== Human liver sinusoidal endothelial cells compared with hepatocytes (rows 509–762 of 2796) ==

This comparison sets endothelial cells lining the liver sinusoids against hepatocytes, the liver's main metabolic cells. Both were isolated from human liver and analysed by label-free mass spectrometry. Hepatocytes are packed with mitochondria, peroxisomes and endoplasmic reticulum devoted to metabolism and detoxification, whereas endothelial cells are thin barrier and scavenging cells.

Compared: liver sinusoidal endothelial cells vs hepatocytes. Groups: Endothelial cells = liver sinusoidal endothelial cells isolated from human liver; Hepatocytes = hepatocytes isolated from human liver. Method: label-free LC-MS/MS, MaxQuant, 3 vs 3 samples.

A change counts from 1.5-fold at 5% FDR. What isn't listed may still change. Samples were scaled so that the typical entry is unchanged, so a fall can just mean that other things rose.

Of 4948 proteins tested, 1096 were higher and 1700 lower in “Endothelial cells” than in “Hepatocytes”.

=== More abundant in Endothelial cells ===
Gene	Fold change
SLK	10-fold
TIPRL	10-fold
MFSD10	10-fold
XPOT	10-fold
ELP3	10-fold
RAVER1	10-fold
EPS8	10-fold
CDK2	10-fold
SUN1	9.9-fold
CLIC4	9.8-fold
RHEB	9.8-fold
ASH2L	9.8-fold
ZNF579	9.8-fold
P3H1	9.7-fold
NOL11	9.7-fold
ALDOA	9.7-fold
ENAH	9.6-fold
DHX37	9.6-fold
FABP5	9.6-fold
TSG101	9.6-fold
IPO7	9.5-fold
GLTP	9.5-fold
RIC8A	9.5-fold
NR2F2	9.5-fold
NAE1	9.5-fold
UCK2	9.4-fold
ATXN10	9.4-fold
ANXA2/ANXA2P2	9.3-fold
BIRC6	9.3-fold
ADD1	9.3-fold
FOXK1	9.2-fold
SGSH	9.2-fold
PPFIBP1	9.2-fold
EXOC4	9.1-fold
MED15	9.1-fold
PPME1	9.1-fold
PKN2	9-fold
MROH1	9-fold
TAGLN2	8.9-fold
MMS19	8.8-fold
LYN	8.8-fold
ME1	8.8-fold
PLP2	8.8-fold
WDR44	8.8-fold
AP1S2	8.7-fold
COL6A3	8.7-fold
RRP1B	8.6-fold
BAG3	8.6-fold
IQGAP1	8.5-fold
ENDOD1	8.5-fold
SLC38A7	8.5-fold
EXOC2	8.5-fold
UBE2Z	8.5-fold
ELP1	8.4-fold
H1-5	8.4-fold
ADD3	8.3-fold
UTP18	8.3-fold
DNAJC7	8.3-fold
VIRMA	8.3-fold
TCIRG1	8.3-fold
AACS	8.2-fold
RPS6KA4	8.2-fold
SDCBP	8.2-fold
RIF1	8.2-fold
PFDN5	8.1-fold
PTPN23	8.1-fold
HPRT1	8.1-fold
FN1	8-fold
DDX50	8-fold
EXOC5	8-fold
KIF5B	8-fold
TMEM201	7.9-fold
TRIOBP	7.9-fold
TTYH3	7.8-fold
UTP3	7.8-fold
NAP1L4	7.8-fold
WDR33	7.8-fold
PLOD3	7.8-fold
DYNC1LI1	7.8-fold
FKBP1A	7.8-fold
ERCC6/PGBD3	7.7-fold
PUM1	7.7-fold
SRPK1	7.7-fold
ATP6V1H	7.7-fold
SLC4A1AP	7.7-fold

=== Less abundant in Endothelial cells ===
Gene	Fold change
SULT1A1	46-fold
POR	45-fold
HAGH	45-fold
AIFM1	43-fold
HIBADH	43-fold
HSDL2	42-fold
PEMT	41-fold
TMEM254	41-fold
HSD17B11	39-fold
PGRMC1	39-fold
MPC1	39-fold
H6PD	39-fold
MPST	39-fold
ISOC2	39-fold
TXNRD2	38-fold
QDPR	38-fold
PNKD	38-fold
LMF1	38-fold
BCKDK	37-fold
ACBD5	37-fold
NNT	36-fold
GLUD1	36-fold
ECH1	36-fold
LLGL2	36-fold
EGFR	35-fold
ECI2	35-fold
TMEM141	35-fold
PHYHD1	35-fold
ITIH2	35-fold
CRYZ	35-fold
TMLHE	35-fold
SLC25A13	35-fold
ABHD6	35-fold
SEC14L2	34-fold
SLC25A4	34-fold
TPRN	34-fold
CRYL1	34-fold
SYBU	34-fold
MAOA	34-fold
GALT	34-fold
OXSM	34-fold
ST3GAL6	33-fold
POLG	33-fold
FAM83H	33-fold
ZBTB20	33-fold
SLC39A14	33-fold
BOK	33-fold
STEAP3	32-fold
ATP5F1D	32-fold
SCP2	32-fold
ASL	32-fold
SFXN2	32-fold
ACOT13	32-fold
DECR2	32-fold
HINT2	32-fold
C8orf82	31-fold
ACAD10	31-fold
FDX1	30-fold
SOD2	30-fold
DHRS4	30-fold
APOC2	29-fold
TAPT1	29-fold
ABCD3	29-fold
COQ6	28-fold
PTGR1	28-fold
ALAD	28-fold
ISOC1	28-fold
MYORG	28-fold
ALDH7A1	28-fold
LPGAT1	28-fold
TPD52	28-fold
DNAH3	28-fold
CENPV	27-fold
GOT1	27-fold
MYO1B	27-fold
SDSL	27-fold
ITGA1	27-fold
LPIN2	27-fold
AKR1C3	27-fold
SIRT3	26-fold
DNAJC25	26-fold
A2M	26-fold
FAM98C	26-fold
IVD	26-fold
PCBD1	26-fold

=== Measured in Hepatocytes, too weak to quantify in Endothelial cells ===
Symbol	Replicates detected
TMPRSS6	3/3
E9PAM4	3/3
PCK1	3/3
SLC13A5	3/3
HPN	3/3
AMBP	3/3
ABCB4	3/3
TMEM176B	3/3
APOA2	3/3
ESRRB/ESRRG	3/3
SEC16B	3/3
CYP7B1	3/3
TTPA	3/3
CYP2J2	3/3
PRKAB2	3/3
SLC22A7	3/3
ETFRF1	3/3
SLC22A3	3/3
EFHD1	3/3
HRG	3/3
LRG1	3/3
MAL2	3/3
TMEM82	3/3
CD14	3/3
F7	3/3
HOOK1	3/3
ABCB1	3/3
SAA4	3/3
PLEKHA7	3/3
PZP	3/3
KYNU	3/3
C8A	3/3
ARHGEF10L	3/3
PLEKHA6	3/3
CYP2C18	3/3
LPA	3/3
ESRP2	3/3
RAB17	3/3
LGALS4	3/3
CFHR2	3/3
RDH5	3/3
CDH1	3/3
AQP11	3/3
SLC19A3	3/3
VNN1	3/3
RBP5	3/3
SDS	3/3
COQ3	3/3
F2	3/3
APOA4	3/3
LBP	3/3
ACBD4	3/3
STARD10	3/3
ANXA9	3/3
TAT	3/3
DMD	3/3
DHRS2	3/3
GCHFR	3/3
PLA2G12B	3/3
KLKB1	3/3
CIDEB	3/3
CLRN3	3/3
C4B	3/3
IGKC	3/3
LETMD1	3/3
MAP7	3/3
MYO5B	3/3
PEX11A	3/3
CYP39A1	3/3
AS3MT	3/3
SAA1	3/3
FAM185A	3/3
AHSG	3/3
C6	3/3
RBKS	3/3
GOLT1A	3/3
CHST13	3/3
TM4SF5	3/3
C8G	3/3
SDC1	3/3
GPX2	3/3
RBM47	3/3
TRAF4	3/3
C8B	3/3